Flavobacterium johnsoniae UvrABC system protein A (Fjoh_2429) [A5FH69]

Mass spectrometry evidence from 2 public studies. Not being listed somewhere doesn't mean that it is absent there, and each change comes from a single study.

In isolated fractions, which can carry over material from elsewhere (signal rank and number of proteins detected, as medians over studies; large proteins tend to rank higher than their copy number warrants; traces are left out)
- cultured cells, soluble fraction [rank 100 of 2400 (1 study)]
- cultured cells, outer membrane [rank 180 of 1800 (1 study)]
- cultured cells, membranes [rank 260 of 1800 (1 study)]